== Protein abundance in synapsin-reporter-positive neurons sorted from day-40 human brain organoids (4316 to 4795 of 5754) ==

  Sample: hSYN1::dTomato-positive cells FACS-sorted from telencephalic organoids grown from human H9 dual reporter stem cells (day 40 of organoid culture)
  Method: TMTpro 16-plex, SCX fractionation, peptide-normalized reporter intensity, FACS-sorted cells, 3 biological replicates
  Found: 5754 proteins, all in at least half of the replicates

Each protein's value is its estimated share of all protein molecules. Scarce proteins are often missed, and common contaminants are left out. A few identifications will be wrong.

rank	gene_name	name	amount (ppm)
4316	VRK3	Serine/threonine-protein kinase VRK3	28
4317	DENND11	DENN domain-containing protein 11	28
4318	SARAF	Store-operated calcium entry-associated regulatory factor	28
4319	FBXL20	F-box/LRR-repeat protein 20	28
4320	HSPBAP1	HSPB1-associated protein 1	28
4321	SOAT1	Sterol O-acyltransferase 1	28
4322	DHRS13	Dehydrogenase/reductase SDR family member 13	28
4323	SSBP4	Single-stranded DNA-binding protein 4	28
4324	TAMM41	Phosphatidate cytidylyltransferase, mitochondrial	28
4325	COG2	Conserved oligomeric Golgi complex subunit 2	28
4326	STX16	Syntaxin-16	28
4327	STK38L	Serine/threonine-protein kinase 38-like	28
4328	MTIF2	Translation initiation factor IF-2, mitochondrial	28
4329	TUB	Tubby protein homolog	28
4330	ESS2	Splicing factor ESS-2 homolog	28
4331	LMTK3	Serine/threonine-protein kinase LMTK3	28
4332	ZNF8	Zinc finger protein 8	27
4333	THAP12	52 kDa repressor of the inhibitor of the protein kinase	27
4334	CASP2	Caspase-2	27
4335	GSTT1	Glutathione S-transferase theta-1	27
4336	ATG7	Ubiquitin-like modifier-activating enzyme ATG7	27
4337	EP300	Histone acetyltransferase p300	27
4338	FERRY3	Ferry endosomal RAB5 effector complex subunit 3	27
4339	NOP14	Nucleolar protein 14	27
4340	EFNB2	Ephrin-B2	27
4341	IMPACT	Protein IMPACT	27
4342	MTHFD1L	Monofunctional C1-tetrahydrofolate synthase, mitochondrial	27
4343	TUBGCP3	Gamma-tubulin complex component 3	27
4344	DHRS11	Dehydrogenase/reductase SDR family member 11	27
4345	PGGT1B	Geranylgeranyl transferase type-1 subunit beta	27
4346	MTOR	Serine/threonine-protein kinase mTOR	27
4347	DMRTA2	Doublesex- and mab-3-related transcription factor A2	27
4348	TOM1	Target of Myb1 membrane trafficking protein	27
4349	NAGLU	Alpha-N-acetylglucosaminidase	27
4350	FAM120B	Constitutive coactivator of peroxisome proliferator-activated receptor gamma	27
4351	DHODH	Dihydroorotate dehydrogenase (quinone), mitochondrial	27
4352	JMY	Junction-mediating and -regulatory protein	27
4353	SCLY	Selenocysteine lyase	27
4354	MBLAC2	Acyl-coenzyme A thioesterase MBLAC2	27
4355	ZYG11B	Protein zyg-11 homolog B	27
4356	NDUFAF7	Protein arginine methyltransferase NDUFAF7, mitochondrial	27
4357	PREX1	Phosphatidylinositol 3,4,5-trisphosphate-dependent Rac exchanger 1 protein	27
4358	ALG1	Chitobiosyldiphosphodolichol beta-mannosyltransferase	27
4359	DNAL4	Dynein axonemal light chain 4	27
4360	PPP2CB	Serine/threonine-protein phosphatase 2A catalytic subunit beta isoform	27
4361	KIF4A	Chromosome-associated kinesin KIF4A	27
4362	NFIC	Nuclear factor 1 C-type	27
4363	DHX37	Probable ATP-dependent RNA helicase DHX37	27
4364	ATP2B1	Plasma membrane calcium-transporting ATPase 1	27
4365	TARBP2	RISC-loading complex subunit TARBP2	27
4366	VPS35L	VPS35 endosomal protein-sorting factor-like	27
4367	PRMT9	Protein arginine N-methyltransferase 9	27
4368	INTS6	Integrator complex subunit 6	27
4369	VPS37B	Vacuolar protein sorting-associated protein 37B	27
4370	CBX6	Chromobox protein homolog 6	27
4371	GPC1	Glypican-1	27
4372	BICRA	BRD4-interacting chromatin-remodeling complex-associated protein	27
4373	ZFTA	Zinc finger translocation-associated protein	27
4374	DHX8	ATP-dependent RNA helicase DHX8	27
4375	FARS2	Phenylalanine--tRNA ligase, mitochondrial	27
4376	PPP6R2	Serine/threonine-protein phosphatase 6 regulatory subunit 2	27
4377	FASTKD5	FAST kinase domain-containing protein 5, mitochondrial	27
4378	TCF4	Transcription factor 4	27
4379	PCGF1	Polycomb group RING finger protein 1	26
4380	CHD7	Chromodomain-helicase-DNA-binding protein 7	26
4381	OVCA2	Esterase OVCA2	26
4382	SCAP	Sterol regulatory element-binding protein cleavage-activating protein	26
4383	SDAD1	Protein SDA1 homolog	26
4384	WDR3	WD repeat-containing protein 3	26
4385	SLC7A5	Large neutral amino acids transporter small subunit 1	26
4386	POLR3A	DNA-directed RNA polymerase III subunit RPC1	26
4387	SCRN2	Secernin-2	26
4388	ERCC4	DNA repair endonuclease XPF	26
4389	ZNF414	Zinc finger protein 414	26
4390	SV2A	Synaptic vesicle glycoprotein 2A	26
4391	NT5DC1	5'-nucleotidase domain-containing protein 1	26
4392	SPTLC2	Serine palmitoyltransferase 2	26
4393	SEC61A1	Protein transport protein Sec61 subunit alpha isoform 1	26
4394	DHX40	Probable ATP-dependent RNA helicase DHX40	26
4395	TRAPPC11	Trafficking protein particle complex subunit 11	26
4396	ARX	Homeobox protein ARX	26
4397	TRIP4	Activating signal cointegrator 1	26
4398	CBR3	Carbonyl reductase [NADPH] 3	26
4399	ACBD5	Acyl-CoA-binding domain-containing protein 5	26
4400	BRF1	Transcription factor IIIB 90 kDa subunit	26
4401	ELOVL5	Very long chain fatty acid elongase 5	26
4402	TMEM230	Transmembrane protein 230	26
4403	LZTS1	Leucine zipper putative tumor suppressor 1	26
4404	GNPAT	Dihydroxyacetone phosphate acyltransferase	26
4405	TCF12	Transcription factor 12	26
4406	RALBP1	RalA-binding protein 1	26
4407	C9orf72	Guanine nucleotide exchange factor C9orf72	26
4408	GALK2	N-acetylgalactosamine kinase	26
4409	SPINDOC	Spindlin interactor and repressor of chromatin-binding protein	26
4410	ZNHIT3	Zinc finger HIT domain-containing protein 3	26
4411	CDK4	Cyclin-dependent kinase 4	26
4412	MAGI1	Membrane-associated guanylate kinase, WW and PDZ domain-containing protein 1	26
4413	KATNB1	Katanin p80 WD40 repeat-containing subunit B1	26
4414	GOLPH3L	Golgi phosphoprotein 3-like	26
4415	CC2D1A	Coiled-coil and C2 domain-containing protein 1A	26
4416	KBTBD6	Kelch repeat and BTB domain-containing protein 6	26
4417	USP8	Ubiquitin carboxyl-terminal hydrolase 8	26
4418	PLCH1	1-phosphatidylinositol 4,5-bisphosphate phosphodiesterase eta-1	26
4419	YME1L1	ATP-dependent zinc metalloprotease YME1L1	26
4420	TCEA2	Transcription elongation factor A protein 2	26
4421	NF2	Merlin	26
4422	RAPGEF1	Rap guanine nucleotide exchange factor 1	26
4423	PIK3R4	Phosphoinositide 3-kinase regulatory subunit 4	26
4424	KCTD10	BTB/POZ domain-containing adapter for CUL3-mediated RhoA degradation protein 3	26
4425	SETD2	Histone-lysine N-methyltransferase SETD2	26
4426	FYN	Tyrosine-protein kinase Fyn	26
4427	VAV2	Guanine nucleotide exchange factor VAV2	26
4428	LONP2	Lon protease homolog 2, peroxisomal	26
4429	VPS41	Vacuolar protein sorting-associated protein 41 homolog	26
4430	AFG2A	ATPase family gene 2 protein homolog A	26
4431	LMF2	Lipase maturation factor 2	26
4432	MBTD1	MBT domain-containing protein 1	26
4433	PDPR	Pyruvate dehydrogenase phosphatase regulatory subunit, mitochondrial	26
4434	MCEE	Methylmalonyl-CoA epimerase, mitochondrial	26
4435	STXBP6	Syntaxin-binding protein 6	26
4436	GNB1L	Guanine nucleotide-binding protein subunit beta-like protein 1	25
4437	LARP4	La-related protein 4	25
4438	TIMM17B	Mitochondrial import inner membrane translocase subunit Tim17-B	25
4439	NLE1	Notchless protein homolog 1	25
4440	RMND1	Required for meiotic nuclear division protein 1 homolog	25
4441	UBAP2	Ubiquitin-associated protein 2	25
4442	CDCA5	Sororin	25
4443	MARCHF6	E3 ubiquitin-protein ligase MARCHF6	25
4444	ZNF146	Zinc finger protein OZF	25
4445	ARK2N	Protein ARK2N	25
4446	SELENOK	Selenoprotein K	25
4447	GRIP1	Glutamate receptor-interacting protein 1	25
4448	PPIC	Peptidyl-prolyl cis-trans isomerase C	25
4449	KANSL3	KAT8 regulatory NSL complex subunit 3	25
4450	PBK	Lymphokine-activated killer T-cell-originated protein kinase	25
4451	FAHD2A	Oxaloacetate tautomerase FAHD2A, mitochondrial	25
4452	GKAP1	G kinase-anchoring protein 1	25
4453	NT5C3B	7-methylguanosine phosphate-specific 5'-nucleotidase	25
4454	ENC1	Ectoderm-neural cortex protein 1	25
4455	RPTOR	Regulatory-associated protein of mTOR	25
4456	TRMT2A	tRNA (uracil-5-)-methyltransferase homolog A	25
4457	DDX55	ATP-dependent RNA helicase DDX55	25
4458	UBR1	E3 ubiquitin-protein ligase UBR1	25
4459	UBE2E1	Ubiquitin-conjugating enzyme E2 E1	25
4460	EPB41L5	Band 4.1-like protein 5	25
4461	FNBP1	Formin-binding protein 1	25
4462	N4BP1	NEDD4-binding protein 1	25
4463	SPOUT1	28S rRNA (uridine-N(3))-methyltransferase	25
4464	RFXAP	Regulatory factor X-associated protein	25
4465	SEPTIN10	Septin-10	25
4466	LPCAT3	Lysophospholipid acyltransferase 5	25
4467	PRKAR1B	cAMP-dependent protein kinase type I-beta regulatory subunit	25
4468	RRM2	Ribonucleoside-diphosphate reductase subunit M2	25
4469	ZBTB33	Transcriptional regulator Kaiso	25
4470	RAB31	Ras-related protein Rab-31	25
4471	ZFYVE27	Protrudin	25
4472	HTT	Huntingtin	25
4473	AHDC1	Transcription factor Gibbin	25
4474	CNTN1	Contactin-1	25
4475	MICAL3	[F-actin]-monooxygenase MICAL3	25
4476	CDK11B	Cyclin-dependent kinase 11B	25
4477	GET1	Guided entry of tail-anchored proteins factor 1	25
4478	NOL3	Nucleolar protein 3	25
4479	ISG20L2	Interferon-stimulated 20 kDa exonuclease-like 2	25
4480	FRA10AC1	Protein FRA10AC1	25
4481	KCTD21	BTB/POZ domain-containing protein KCTD21	25
4482	GFOD1	Glucose-fructose oxidoreductase domain-containing protein 1	25
4483	SYVN1	E3 ubiquitin-protein ligase synoviolin	25
4484	SRCIN1	SRC kinase signaling inhibitor 1	25
4485	ZBED1	E3 SUMO-protein ligase ZBED1	25
4486	NGLY1	Peptide-N(4)-(N-acetyl-beta-glucosaminyl)asparagine amidase	25
4487	C1orf198	Uncharacterized protein C1orf198	25
4488	AUH	Methylglutaconyl-CoA hydratase, mitochondrial	25
4489	ETNK1	Ethanolamine kinase 1	25
4490	PCF11	Pre-mRNA cleavage complex 2 protein Pcf11	25
4491	GEMIN4	Gem-associated protein 4	25
4492	PRPS2	Ribose-phosphate pyrophosphokinase 2	25
4493	CCDC177	Coiled-coil domain-containing protein 177	25
4494	SLC25A14	Brain mitochondrial carrier protein 1	25
4495	UPF3A	Regulator of nonsense transcripts 3A	25
4496	GULP1	PTB domain-containing engulfment adapter protein 1	24
4497	UAP1	UDP-N-acetylhexosamine pyrophosphorylase	24
4498	PRR12	Proline-rich protein 12	24
4499	PIP5K1A	Phosphatidylinositol 4-phosphate 5-kinase type-1 alpha	24
4500	C2orf69	Mitochondrial protein C2orf69	24
4501	TXNDC15	Thioredoxin domain-containing protein 15	24
4502	GOLGA5	Golgin subfamily A member 5	24
4503	INPPL1	Phosphatidylinositol 3,4,5-trisphosphate 5-phosphatase 2	24
4504	XRN1	5'-3' exoribonuclease 1	24
4505	PLOD2	Procollagen-lysine,2-oxoglutarate 5-dioxygenase 2	24
4506	BAZ2B	Bromodomain adjacent to zinc finger domain protein 2B	24
4507	MND1	Meiotic nuclear division protein 1 homolog	24
4508	XPO4	Exportin-4	24
4509	PIK3C3	Phosphatidylinositol 3-kinase catalytic subunit type 3	24
4510	ITCH	E3 ubiquitin-protein ligase Itchy homolog	24
4511	ZDHHC6	Palmitoyltransferase ZDHHC6	24
4512	DHX34	Probable ATP-dependent RNA helicase DHX34	24
4513	APBB1	Amyloid beta precursor protein binding family B member 1	24
4514	DDX20	Probable ATP-dependent RNA helicase DDX20	24
4515	ANKZF1	tRNA endonuclease ANKZF1	24
4516	TERF1	Telomeric repeat-binding factor 1	24
4517	B3GLCT	Beta-1,3-glucosyltransferase	24
4518	BMI1	Polycomb complex protein BMI-1	24
4519	MEX3D	RNA-binding protein MEX3D	24
4520	WRAP53	Telomerase Cajal body protein 1	24
4521	GAB1	GRB2-associated-binding protein 1	24
4522	COPS7A	COP9 signalosome complex subunit 7a	24
4523	MRPS10	Small ribosomal subunit protein uS10m	24
4524	MRPL9	Large ribosomal subunit protein bL9m	24
4525	UTP25	U3 small nucleolar RNA-associated protein 25 homolog	24
4526	BCLAF3	BCLAF1 and THRAP3 family member 3	24
4527	FGFBP3	Fibroblast growth factor-binding protein 3	24
4528	RRM2B	Ribonucleoside-diphosphate reductase subunit M2 B	24
4529	EPHX2	Bifunctional epoxide hydrolase 2	24
4530	CCNL2	Cyclin-L2	24
4531	BLOC1S2	Biogenesis of lysosome-related organelles complex 1 subunit 2	24
4532	HNRNPA1L2	Heterogeneous nuclear ribonucleoprotein A1-like 2	24
4533	CCNT1	Cyclin-T1	24
4534	NFATC2IP	NFATC2-interacting protein	24
4535	SLC35F6	Solute carrier family 35 member F6	24
4536	CHML	Rab proteins geranylgeranyltransferase component A 2	24
4537	PDE4DIP	Myomegalin	24
4538	WDR11	WD repeat-containing protein 11	24
4539	POLR1E	DNA-directed RNA polymerase I subunit RPA49	24
4540	NR2F1	COUP transcription factor 1	23
4541	DST	Dystonin	23
4542	PGK2	Phosphoglycerate kinase 2	23
4543	CMIP	C-Maf-inducing protein	23
4544	F8A1	40-kDa huntingtin-associated protein	23
4545	BTBD17	BTB/POZ domain-containing protein 17	23
4546	KIAA0319L	Dyslexia-associated protein KIAA0319-like protein	23
4547	NR2C2AP	Nuclear receptor 2C2-associated protein	23
4548	DPP6	A-type potassium channel modulatory protein DPP6	23
4549	PIK3CA	Phosphatidylinositol 4,5-bisphosphate 3-kinase catalytic subunit alpha isoform	23
4550	SPR	Sepiapterin reductase	23
4551	AGO3	Protein argonaute-3	23
4552	ELP4	Elongator complex protein 4	23
4553	ZER1	Protein zer-1 homolog	23
4554	CCDC82	Coiled-coil domain-containing protein 82	23
4555	DDI2	Protein DDI1 homolog 2	23
4556	ITGAV	Integrin alpha-V	23
4557	CHD1	Chromodomain-helicase-DNA-binding protein 1	23
4558	DYNC1I1	Cytoplasmic dynein 1 intermediate chain 1	23
4559	TXNDC16	Thioredoxin domain-containing protein 16	23
4560	PIAS2	E3 SUMO-protein ligase PIAS2	23
4561	UBAC2	Ubiquitin-associated domain-containing protein 2	23
4562	GRIA3	Glutamate receptor 3	23
4563	POLA1	DNA polymerase alpha catalytic subunit	23
4564	RIPOR1	Rho family-interacting cell polarization regulator 1	23
4565	ESF1	ESF1 homolog	23
4566	PLXNA1	Plexin-A1	23
4567	STK25	Serine/threonine-protein kinase 25	23
4568	CHAF1B	Chromatin assembly factor 1 subunit B	23
4569	SPATS2L	SPATS2-like protein	23
4570	TMEM70	Transmembrane protein 70, mitochondrial	23
4571	PAK5	Serine/threonine-protein kinase PAK 5	23
4572	FAM120C	Constitutive coactivator of PPAR-gamma-like protein 2	23
4573	SLC44A2	Choline transporter-like protein 2	23
4574	RNF25	E3 ubiquitin-protein ligase RNF25	23
4575	GNA12	Guanine nucleotide-binding protein subunit alpha-12	23
4576	ZC3H8	Zinc finger CCCH domain-containing protein 8	23
4577	CCNH	Cyclin-H	23
4578	INF2	Inverted formin-2	23
4579	ENDOD1	Endonuclease domain-containing 1 protein	23
4580	CDCA7L	Cell division cycle-associated 7-like protein	23
4581	TBK1	Serine/threonine-protein kinase TBK1	23
4582	ASAP1	Arf-GAP with SH3 domain, ANK repeat and PH domain-containing protein 1	23
4583	NUMBL	Numb-like protein	23
4584	ZHX1	Zinc fingers and homeoboxes protein 1	23
4585	QTRT2	Queuine tRNA-ribosyltransferase accessory subunit 2	23
4586	RNF167	E3 ubiquitin-protein ligase RNF167	23
4587	LRATD2	Protein LRATD2	23
4588	XIAP	E3 ubiquitin-protein ligase XIAP	22
4589	TTI2	TELO2-interacting protein 2	22
4590	WDSUB1	WD repeat, SAM and U-box domain-containing protein 1	22
4591	BRAT1	Integrator complex assembly factor BRAT1	22
4592	ANXA1	Annexin A1	22
4593	ZNF691	Zinc finger protein 691	22
4594	DSN1	Kinetochore-associated protein DSN1 homolog	22
4595	TAOK1	Serine/threonine-protein kinase TAO1	22
4596	ENGASE	Cytosolic endo-beta-N-acetylglucosaminidase	22
4597	POLR3D	DNA-directed RNA polymerase III subunit RPC4	22
4598	TRMT1L	tRNA (guanine(27)-N(2))-dimethyltransferase	22
4599	SCRIB	Protein scribble homolog	22
4600	SERINC1	Serine incorporator 1	22
4601	DNAJC2	DnaJ homolog subfamily C member 2	22
4602	MALT1	Mucosa-associated lymphoid tissue lymphoma translocation protein 1	22
4603	KIF11	Kinesin-like protein KIF11	22
4604	PARP16	Protein mono-ADP-ribosyltransferase PARP16	22
4605	PDE2A	cGMP-dependent 3',5'-cyclic phosphodiesterase	22
4606	SPART	Spartin	22
4607	ANAPC4	Anaphase-promoting complex subunit 4	22
4608	TSC22D4	TSC22 domain family protein 4	22
4609	VGF	Neurosecretory protein VGF	22
4610	MIA2	Melanoma inhibitory activity protein 2	22
4611	FAM91A1	Protein FAM91A1	22
4612	ARHGAP12	Rho GTPase-activating protein 12	22
4613	COG3	Conserved oligomeric Golgi complex subunit 3	22
4614	CIR1	Corepressor interacting with RBPJ 1	22
4615	R3HDM1	R3H domain-containing protein 1	22
4616	FBXO7	F-box only protein 7	22
4617	POT1	Protection of telomeres protein 1	22
4618	COL6A1	Collagen alpha-1(VI) chain	22
4619	DNASE2	Deoxyribonuclease-2-alpha	22
4620	STON2	Stonin-2	22
4621	EOMES	Eomesodermin homolog	22
4622	SEZ6	Seizure protein 6 homolog	22
4623	IFT81	Intraflagellar transport protein 81 homolog	22
4624	USP4	Ubiquitin carboxyl-terminal hydrolase 4	22
4625	ASL	Argininosuccinate lyase	22
4626	RFTN1	Raftlin	22
4627	MED12	Mediator of RNA polymerase II transcription subunit 12	22
4628	IPO13	Importin-13	22
4629	STARD7	StAR-related lipid transfer protein 7, mitochondrial	22
4630	KDM2A	Lysine-specific demethylase 2A	22
4631	ATRN	Attractin	22
4632	ELAPOR1	Endosome/lysosome-associated apoptosis and autophagy regulator 1	22
4633	PHRF1	PHD and RING finger domain-containing protein 1	22
4634	LIMD1	LIM domain-containing protein 1	21
4635	PDK2	[Pyruvate dehydrogenase (acetyl-transferring)] kinase isozyme 2, mitochondrial	21
4636	RILPL1	RILP-like protein 1	21
4637	ERGIC2	Endoplasmic reticulum-Golgi intermediate compartment protein 2	21
4638	MIPEP	Mitochondrial intermediate peptidase	21
4639	RNF185	E3 ubiquitin-protein ligase RNF185	21
4640	UQCC1	Ubiquinol-cytochrome c reductase complex assembly factor 1	21
4641	UBIAD1	UbiA prenyltransferase domain-containing protein 1	21
4642	PLCB3	1-phosphatidylinositol 4,5-bisphosphate phosphodiesterase beta-3	21
4643	COQ8B	Atypical kinase COQ8B, mitochondrial	21
4644	RAVER2	Ribonucleoprotein PTB-binding 2	21
4645	ADAM10	Disintegrin and metalloproteinase domain-containing protein 10	21
4646	ATP2B4	Plasma membrane calcium-transporting ATPase 4	21
4647	ZNF423	Zinc finger protein 423	21
4648	NISCH	Nischarin	21
4649	NECAP2	Adaptin ear-binding coat-associated protein 2	21
4650	ZNF516	Zinc finger protein 516	21
4651	INTS2	Integrator complex subunit 2	21
4652	MAIP1	m-AAA protease-interacting protein 1, mitochondrial	21
4653	CRTC3	CREB-regulated transcription coactivator 3	21
4654	KBTBD2	Kelch repeat and BTB domain-containing protein 2	21
4655	VPS37A	Vacuolar protein sorting-associated protein 37A	21
4656	CCDC117	Coiled-coil domain-containing protein 117	21
4657	PAG1	Phosphoprotein associated with glycosphingolipid-enriched microdomains 1	21
4658	ATPAF2	ATP synthase mitochondrial F1 complex assembly factor 2	21
4659	AKAP14	A-kinase anchor protein 14	21
4660	NUBPL	Iron-sulfur cluster transfer protein NUBPL	21
4661	LENG8	Leukocyte receptor cluster member 8	21
4662	ROGDI	Protein rogdi homolog	21
4663	TRIP11	Thyroid receptor-interacting protein 11	21
4664	IFT140	Intraflagellar transport protein 140 homolog	21
4665	QSOX2	Sulfhydryl oxidase 2	21
4666	TMF1	TATA element modulatory factor	21
4667	NDC80	Kinetochore protein NDC80 homolog	21
4668	CCP110	Centriolar coiled-coil protein of 110 kDa	21
4669	NSMCE1	Non-structural maintenance of chromosomes element 1 homolog	21
4670	JUN	Transcription factor Jun	21
4671	TEAD1	Transcriptional enhancer factor TEF-1	21
4672	PBXIP1	Pre-B-cell leukemia transcription factor-interacting protein 1	21
4673	ANKLE2	Ankyrin repeat and LEM domain-containing protein 2	21
4674	PRKAB2	5'-AMP-activated protein kinase subunit beta-2	21
4675	KLHL14	Kelch-like protein 14	21
4676	ATAD2	ATPase family AAA domain-containing protein 2	21
4677	PJA2	E3 ubiquitin-protein ligase Praja-2	21
4678	SHMT1	Serine hydroxymethyltransferase, cytosolic	21
4679	JAM2	Junctional adhesion molecule B	21
4680	SCAF11	Protein SCAF11	21
4681	BRAF	Serine/threonine-protein kinase B-raf	21
4682	NKAP	NF-kappa-B-activating protein	21
4683	PPP4R3B	Serine/threonine-protein phosphatase 4 regulatory subunit 3B	21
4684	SLC25A15	Mitochondrial ornithine transporter 1	21
4685	KSR1	Kinase suppressor of Ras 1	21
4686	ZNF446	Zinc finger protein 446	21
4687	POLR1G	DNA-directed RNA polymerase I subunit RPA34	21
4688	TK1	Thymidine kinase, cytosolic	21
4689	VGLL4	Transcription cofactor vestigial-like protein 4	21
4690	SUPT3H	Transcription initiation protein SPT3 homolog	20
4691	NR2E1	Nuclear receptor subfamily 2 group E member 1	20
4692	INSM1	Insulinoma-associated protein 1	20
4693	GPCPD1	Glycerophosphocholine phosphodiesterase GPCPD1	20
4694	ZBTB20	Zinc finger and BTB domain-containing protein 20	20
4695	ACOX3	Peroxisomal acyl-coenzyme A oxidase 3	20
4696	PTRH1	Peptidyl-tRNA hydrolase	20
4697	GRWD1	Glutamate-rich WD repeat-containing protein 1	20
4698	DXO	Decapping and exoribonuclease protein	20
4699	STIM1	Stromal interaction molecule 1	20
4700	SLC25A23	Mitochondrial adenyl nucleotide antiporter SLC25A23	20
4701	TK2	Thymidine kinase 2, mitochondrial	20
4702	EFS	Embryonal Fyn-associated substrate	20
4703	WDR54	WD repeat-containing protein 54	20
4704	BLOC1S3	Biogenesis of lysosome-related organelles complex 1 subunit 3	20
4705	NSMCE2	E3 SUMO-protein ligase NSE2	20
4706	CEP57	Centrosomal protein of 57 kDa	20
4707	OBI1	ORC ubiquitin ligase 1	20
4708	KDM5A	Lysine-specific demethylase 5A	20
4709	FCHO2	F-BAR domain only protein 2	20
4710	GRIA2	Glutamate receptor 2	20
4711	MSL3	MSL complex subunit 3	20
4712	PIAS1	E3 SUMO-protein ligase PIAS1	20
4713	FEM1B	Protein fem-1 homolog B	20
4714	VMA22	Vacuolar ATPase assembly protein VMA22	20
4715	ZNF771	Zinc finger protein 771	20
4716	LRRFIP1	Leucine-rich repeat flightless-interacting protein 1	20
4717	ALS2	Alsin	20
4718	TMEM87A	Transmembrane protein 87A	20
4719	RLIG1	RNA ligase 1	20
4720	AVEN	Cell death regulator Aven	20
4721	COG8	Conserved oligomeric Golgi complex subunit 8	20
4722	EYA3	Protein phosphatase EYA3	20
4723	FGD4	FYVE, RhoGEF and PH domain-containing protein 4	20
4724	HAUS8	HAUS augmin-like complex subunit 8	20
4725	KLHL11	Kelch-like protein 11	20
4726	TCF3	Transcription factor E2-alpha	20
4727	PTPN2	Tyrosine-protein phosphatase non-receptor type 2	20
4728	RABEP2	Rab GTPase-binding effector protein 2	20
4729	ZNF622	Cytoplasmic 60S subunit biogenesis factor ZNF622	20
4730	SP2	Transcription factor Sp2	20
4731	AGRN	Agrin	20
4732	TIGD1	Tigger transposable element-derived protein 1	20
4733	PHF1	PHD finger protein 1	20
4734	SVIL	Supervillin	20
4735	MAGED1	Melanoma-associated antigen D1	20
4736	ARHGEF11	Rho guanine nucleotide exchange factor 11	20
4737	MED14	Mediator of RNA polymerase II transcription subunit 14	20
4738	JAKMIP1	Janus kinase and microtubule-interacting protein 1	20
4739	MTNAP1	Mitochondrial nucleoid-associated protein 1	20
4740	SULT4A1	Sulfotransferase 4A1	20
4741	POLR3E	DNA-directed RNA polymerase III subunit RPC5	20
4742	TMEM161B	Transmembrane protein 161B	20
4743	TBC1D10B	TBC1 domain family member 10B	20
4744	HMBOX1	Homeobox-containing protein 1	20
4745	DPH5	Diphthine methyl ester synthase	20
4746	AKAP1	A-kinase anchor protein 1, mitochondrial	20
4747	ARV1	Protein ARV1	20
4748	SLFN5	Schlafen family member 5	20
4749	RARS2	Probable arginine--tRNA ligase, mitochondrial	19
4750	KIAA1191	Putative monooxygenase p33MONOX	19
4751	GTF2H4	General transcription factor IIH subunit 4	19
4752	OTULIN	Ubiquitin thioesterase otulin	19
4753	ZNF131	Zinc finger protein 131	19
4754	NRDE2	Nuclear exosome regulator NRDE2	19
4755	SLC17A5	Sialin	19
4756	PIK3C2B	Phosphatidylinositol 4-phosphate 3-kinase C2 domain-containing subunit beta	19
4757	CPT1C	Palmitoyl thioesterase CPT1C	19
4758	NCKIPSD	NCK-interacting protein with SH3 domain	19
4759	ADPGK	ADP-dependent glucokinase	19
4760	TRIP13	Pachytene checkpoint protein 2 homolog	19
4761	CHKA	Choline kinase alpha	19
4762	TNIK	TRAF2 and NCK-interacting protein kinase	19
4763	DUS2	tRNA-dihydrouridine(20) synthase [NAD(P)+]-like	19
4764	AP3M2	AP-3 complex subunit mu-2	19
4765	KIFC1	Kinesin-like protein KIFC1	19
4766	HYI	Putative hydroxypyruvate isomerase	19
4767	ZNHIT2	Zinc finger HIT domain-containing protein 2	19
4768	ZNF260	Zinc finger protein 260	19
4769	PISD	Phosphatidylserine decarboxylase proenzyme, mitochondrial	19
4770	GFM2	Ribosome-releasing factor 2, mitochondrial	19
4771	MAN1B1	Endoplasmic reticulum mannosyl-oligosaccharide 1,2-alpha-mannosidase	19
4772	IPO4	Importin-4	19
4773	NCBP2AS2	Protein NCBP2AS2	19
4774	ADARB1	Double-stranded RNA-specific editase 1	19
4775	TUBG1	Tubulin gamma-1 chain	19
4776	MTMR12	Myotubularin-related protein 12	19
4777	BCL9L	B-cell CLL/lymphoma 9-like protein	19
4778	NEO1	Neogenin	19
4779	NF1	Neurofibromin	19
4780	ZNF121	Zinc finger protein 121	19
4781	ASCC3	Activating signal cointegrator 1 complex subunit 3	19
4782	ABCB6	ATP-binding cassette sub-family B member 6	19
4783	JAKMIP2	Janus kinase and microtubule-interacting protein 2	19
4784	HELLS	Lymphoid-specific helicase	19
4785	CLUAP1	Clusterin-associated protein 1	19
4786	CAST	Calpastatin	19
4787	STK4	Serine/threonine-protein kinase 4	19
4788	PKN2	Serine/threonine-protein kinase N2	19
4789	ASAP2	Arf-GAP with SH3 domain, ANK repeat and PH domain-containing protein 2	19
4790	GPR107	Protein GPR107	19
4791	PLXNA2	Plexin-A2	19
4792	KDM2B	Lysine-specific demethylase 2B	19
4793	GBA2	Non-lysosomal glucosylceramidase	19
4794	B4GALT7	Beta-1,4-galactosyltransferase 7	18
4795	SACS	Sacsin	18